**Arabidopsis thaliana At5g57120, Srp40 C-terminal domain-containing protein**

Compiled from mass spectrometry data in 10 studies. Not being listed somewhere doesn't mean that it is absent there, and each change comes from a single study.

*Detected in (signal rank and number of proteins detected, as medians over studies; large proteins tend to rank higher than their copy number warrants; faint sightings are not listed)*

* seedling | no. 2500 of 4700 (3 studies, 2400 to 3000)
* cultured cells | no. 2500 of 4700 (2 studies, 1200 to 3900)
* shoot | no. 2500 of 3700 (1 study)

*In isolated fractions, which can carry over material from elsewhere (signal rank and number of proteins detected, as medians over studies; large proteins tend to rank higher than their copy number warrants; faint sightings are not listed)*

* root, plasma membrane | no. 1100 of 4800 (1 study)

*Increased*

* ciaf1-1 mutant vs wild type Col-0 — leaves of mature rosette of Arabidopsis thaliana — 1.3× (n=2)
* 72 h white light vs 0 h (etiolated) — whole seedlings of Arabidopsis thaliana Col-0 grown 3 days in the dark — 1.9× (n=3)
* 96 h white light vs 0 h (etiolated) — whole seedlings of Arabidopsis thaliana Col-0 grown 3 days in the dark — 2.2× (n=3)

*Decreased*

* nitrogen starvation vs control with nitrogen — Arabidopsis thaliana Col-0 plants — 4.5× (n=4)
* nitrogen starvation vs control with nitrogen, in atg5 knockout — Arabidopsis thaliana plants — 3.5× (n=4)
* nitrogen starvation vs control with nitrogen, in atg7 knockout — Arabidopsis thaliana plants — 2.2× (n=4)
* nitrogen starvation vs control with nitrogen, in atg8 nine-gene mutant — Arabidopsis thaliana plants — 3.9× (n=4)

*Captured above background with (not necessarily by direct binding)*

* TurboID-ROP6 pull-down vs TurboID-YFP alone, both IAA-treated — streptavidin pull-downs from 7-day-old Arabidopsis thaliana seedlings expressing TurboID-Venus-ROP6 vs streptavidin pull-downs from 7-day-old Arabidopsis thaliana seedlings expressing TurboID-YFP — 3.5× (n=3)